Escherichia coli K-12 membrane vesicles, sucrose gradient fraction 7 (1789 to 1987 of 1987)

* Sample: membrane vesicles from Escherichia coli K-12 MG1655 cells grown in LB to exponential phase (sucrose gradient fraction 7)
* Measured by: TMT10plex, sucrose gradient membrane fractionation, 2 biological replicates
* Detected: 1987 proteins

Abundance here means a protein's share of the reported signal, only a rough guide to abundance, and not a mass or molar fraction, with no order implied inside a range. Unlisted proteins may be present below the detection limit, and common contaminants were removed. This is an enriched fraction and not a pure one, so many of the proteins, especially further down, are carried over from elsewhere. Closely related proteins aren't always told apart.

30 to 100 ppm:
purR (HTH-type transcriptional repressor PurR); ynjF (Inner membrane protein YnjF).

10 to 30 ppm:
acrE (Multidrug export protein AcrE); anmK (Anhydro-N-acetylmuramic acid kinase); apaG (Protein ApaG); aphA (Class B acid phosphatase); araE (Arabinose-proton symporter); araJ (Putative transporter AraJ); argA (Amino-acid acetyltransferase); argE (Acetylornithine deacetylase); argI (Ornithine carbamoyltransferase subunit I); arsB (Arsenical pump membrane protein); asd (Aspartate-semialdehyde dehydrogenase); astC (Succinylornithine transaminase); azoR (FMN-dependent NADH:quinone oxidoreductase); bcsA (Cellulose synthase catalytic subunit [UDP-forming]); bglA (6-phospho-beta-glucosidase BglA); bglH (Cryptic outer membrane porin BglH); bioH (Pimeloyl-[acyl-carrier protein] methyl ester esterase); cheA (Chemotaxis protein CheA); cho (Excinuclease cho); clpP (ATP-dependent Clp protease proteolytic subunit); cnoX (Chaperedoxin); cpdB (2',3'-cyclic-nucleotide 2'-phosphodiesterase/3'-nucleotidase); cusA (Cation efflux system protein CusA); cysU (Sulfate transport system permease protein CysT); cysW (Sulfate transport system permease protein CysW); dacD (D-alanyl-D-alanine carboxypeptidase DacD); dcm (DNA-cytosine methyltransferase); decR (DNA-binding transcriptional activator DecR); deoR (Deoxyribose operon repressor); dgcT (Probable diguanylate cyclase DgcT).
dgt (Deoxyguanosinetriphosphate triphosphohydrolase); dhaR (PTS-dependent dihydroxyacetone kinase operon regulatory protein); dmlA (D-malate dehydrogenase [decarboxylating]); dosC (Diguanylate cyclase DosC); dsdC (HTH-type transcriptional regulator DsdC); edd (Phosphogluconate dehydratase); eptA (Phosphoethanolamine transferase EptA); exoX (Exodeoxyribonuclease 10); fimC (Chaperone protein FimC); fldA (Flavodoxin 1); folX (Dihydroneopterin triphosphate 2'-epimerase); ftnB (Bacterial non-heme ferritin-like protein); galR (HTH-type transcriptional regulator GalR); galS (HTH-type transcriptional regulator GalS); gatB (PTS system galactitol-specific EIIB component); ghrA (Glyoxylate/hydroxypyruvate reductase A); ghrB (Glyoxylate/hydroxypyruvate reductase B); glaH (Glutarate 2-hydroxylase); glcB (Malate synthase G); glnE (Bifunctional glutamine synthetase adenylyltransferase/adenylyl-removing enzyme); gloC (Hydroxyacylglutathione hydrolase GloC); gmk (Guanylate kinase); gppA (Guanosine-5'-triphosphate,3'-diphosphate pyrophosphatase); gpsA (Glycerol-3-phosphate dehydrogenase [NAD(P)+]); greB (Transcription elongation factor GreB); gudP (Probable galactarate/D-glucarate transporter GudP); hha (Hemolysin expression-modulating protein Hha); hipA (Serine/threonine-protein kinase toxin HipA); hisF (Imidazole glycerol phosphate synthase subunit HisF); hisH (Imidazole glycerol phosphate synthase subunit HisH).
hybE (Hydrogenase-2 operon protein HybE); iclR (Transcriptional repressor IclR); idnO (5-keto-D-gluconate 5-reductase); ilvD (Dihydroxy-acid dehydratase); insG (Transposase InsG for insertion sequence element IS4); intF (Prophage integrase IntF); ispU (Ditrans,polycis-undecaprenyl-diphosphate synthase ((2E,6E)-farnesyl-diphosphate specific)); katE (Catalase HPII); kdsD (Arabinose 5-phosphate isomerase KdsD); kefF (Glutathione-regulated potassium-efflux system ancillary protein KefF); lspA (Lipoprotein signal peptidase); mak (Fructokinase); malI (Maltose regulon regulatory protein MalI); mazG (Nucleoside triphosphate pyrophosphohydrolase); mdoD (Glucans biosynthesis protein D); mdtG (Multidrug resistance protein MdtG); mdtL (Multidrug resistance protein MdtL); melB (Melibiose permease); menC (o-succinylbenzoate synthase); metF (5,10-methylenetetrahydrofolate reductase); metR (HTH-type transcriptional regulator MetR); mmuP (Probable S-methylmethionine permease); mobA (Molybdenum cofactor guanylyltransferase); modE (DNA-binding transcriptional dual regulator ModE); msrQ (Protein-methionine-sulfoxide reductase heme-binding subunit MsrQ); mtfA (Mlc titration factor A); mutY (Adenine DNA glycosylase); nfsB (Oxygen-insensitive NAD(P)H nitroreductase); nhaR (Transcriptional activator protein NhaR); nikD (Nickel import ATP-binding protein NikD).
nimT (2-nitroimidazole transporter); nnr (Bifunctional NAD(P)H-hydrate repair enzyme Nnr); nrfD (Protein NrfD); nudB (Dihydroneopterin triphosphate diphosphatase); nudC (NAD-capped RNA hydrolase NudC); nudK (GDP-mannose pyrophosphatase); nudL (Uncharacterized Nudix hydrolase NudL); osmC (Peroxiredoxin OsmC); pdeL (Cyclic di-GMP phosphodiesterase PdeL); pepP (Xaa-Pro aminopeptidase); pfkB (ATP-dependent 6-phosphofructokinase isozyme 2); pgaB (Poly-beta-1,6-N-acetyl-D-glucosamine N-deacetylase); pgrR (HTH-type transcriptional regulator PgrR); ppiA (Peptidyl-prolyl cis-trans isomerase A); prkB (Probable phosphoribulokinase); psuT (Putative pseudouridine transporter); puuP (Putrescine importer PuuP); pxpC (5-oxoprolinase subunit C); qseB (Transcriptional regulatory protein QseB); rarD (Protein RarD); rdsA (Ribosomal RNA dihydrouridine synthase); relE (mRNA interferase toxin RelE); ribC (Riboflavin synthase); rimL (Ribosomal-protein-serine acetyltransferase); rlmA (23S rRNA (guanine(745)-N(1))-methyltransferase); rnhA (Ribonuclease HI); rpiR (HTH-type transcriptional regulator RpiR); rpoH (RNA polymerase sigma factor RpoH); selU (tRNA 2-selenouridine synthase); setB (Sugar efflux transporter B).
sgcC (Putative permease IIC component); srlR (Glucitol operon repressor); sufD (Iron-sulfur cluster assembly protein SufD); talA (Transaldolase A); tatC (Sec-independent protein translocase protein TatC); tdk (Thymidine kinase); tehA (Tellurite resistance protein TehA); thiM (Hydroxyethylthiazole kinase); thiP (Thiamine transport system permease protein ThiP); trg (Methyl-accepting chemotaxis protein III); trpC (Tryptophan biosynthesis protein TrpCF); tsuA (Thiosulfate transporter TsuA); ulaD (3-keto-L-gulonate-6-phosphate decarboxylase UlaD); ulaR (HTH-type transcriptional regulator UlaR); ushA (Protein UshA); wecH (O-acetyltransferase WecH); xerD (Tyrosine recombinase XerD); xthA (Exodeoxyribonuclease III); xylH (Xylose transport system permease protein XylH); xylR (Xylose operon regulatory protein); yaaA (DNA-binding and peroxide stress resistance protein YaaA); yafP (Uncharacterized N-acetyltransferase YafP); yaiI (UPF0178 protein YaiI); ybaE (Uncharacterized protein YbaE); ybeL (Uncharacterized protein YbeL); ybhL (Inner membrane protein YbhL); ybiB (Uncharacterized protein YbiB); ybjN (Uncharacterized protein YbjN); ycaR (UPF0434 protein YcaR); ycbX (Uncharacterized protein YcbX).
ycgB (Uncharacterized protein YcgB); yciT (Uncharacterized HTH-type transcriptional regulator YciT); ydhV (Uncharacterized oxidoreductase YdhV); yeaD (Putative glucose-6-phosphate 1-epimerase); yecR (Uncharacterized protein YecR); yegS (Lipid kinase YegS); yfgG (Protein YfgG); yfiL (Uncharacterized protein YfiL); ygcG (UPF0603 protein YgcG); ygcN (Probable electron transfer flavoprotein-quinone oxidoreductase YgcN); ygfA (5-formyltetrahydrofolate cyclo-ligase); ygiW (Protein YgiW); yhbE (Uncharacterized inner membrane transporter YhbE); yibT (Uncharacterized protein YibT); yidD (Putative membrane protein insertion efficiency factor); yihG (1-acylglycerol-3-phosphate O-acyltransferase YihG); yihN (Inner membrane protein YihN); yiiG (Uncharacterized protein YiiG); yjeH (L-methionine/branched-chain amino acid exporter YjeH); yjeJ (Uncharacterized protein YjeJ); yjiR (Uncharacterized HTH-type transcriptional regulator YjiR); yjjP (Probable succinate transporter subunit YjjP); ynjI (Inner membrane protein YnjI); yoaA (ATP-dependent DNA helicase YoaA); ypeA (Acetyltransferase YpeA); ypfH (Esterase YpfH); ypfN (UPF0370 protein YpfN); yqeC (Uncharacterized protein YqeC).

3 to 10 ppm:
casC (CRISPR system Cascade subunit CasC); chiP (Chitoporin); dusC (tRNA-dihydrouridine(16) synthase); fdhF (Formate dehydrogenase H); fhlA (Formate hydrogenlyase transcriptional activator FhlA); motB (Motility protein B); msrA (Peptide methionine sulfoxide reductase MsrA); ogt (Methylated-DNA--protein-cysteine methyltransferase); pitB (Low-affinity inorganic phosphate transporter PitB); purF (Amidophosphoribosyltransferase); puuA (Gamma-glutamylputrescine synthetase PuuA); scpB (Methylmalonyl-CoA decarboxylase); ybaB (Nucleoid-associated protein YbaB); yecM (Protein YecM); yeiQ (Uncharacterized oxidoreductase YeiQ); yfiC (tRNA1(Val) (adenine(37)-N6)-methyltransferase); yhhS (Uncharacterized MFS-type transporter YhhS); yjjW (Putative glycyl-radical enzyme activating enzyme YjjW).

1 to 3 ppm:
recB (RecBCD enzyme subunit RecB).